# Escherichia coli rpmJ, Large ribosomal subunit protein bL36A

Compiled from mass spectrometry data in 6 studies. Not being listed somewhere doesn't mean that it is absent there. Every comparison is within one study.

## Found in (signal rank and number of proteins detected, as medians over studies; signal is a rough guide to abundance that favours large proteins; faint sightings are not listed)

- cultured cells (Escherichia coli with Escherichia phage hildybeyeler) — no. 160 of 2400 (1 study)

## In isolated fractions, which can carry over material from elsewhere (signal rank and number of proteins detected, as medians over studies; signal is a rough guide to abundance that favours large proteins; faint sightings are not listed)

- cultured cells, 50S ribosomal subunits — no. 34 of 560 (1 study)
- cultured cells, insoluble fraction — no. 380 of 2000 (2 studies, 270 to 500)
- cultured cells, soluble fraction — no. 430 of 2100 (1 study)
- cultured cells, membrane vesicles, gradient fraction 8 — no. 430 of 2000 (1 study)
- cultured cells, membrane vesicles, gradient fraction 11 — no. 420 of 1900 (1 study)

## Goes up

- 90 min outgrowth vs stationary phase (0 min) — Escherichia coli K-12 cells growing in LB — 33-fold (n=2)
- Resc4 expression vs natural metC expression — soluble fraction of E. coli delta metC cells grown in minimal medium to stationary phase — 2.6-fold (n=3)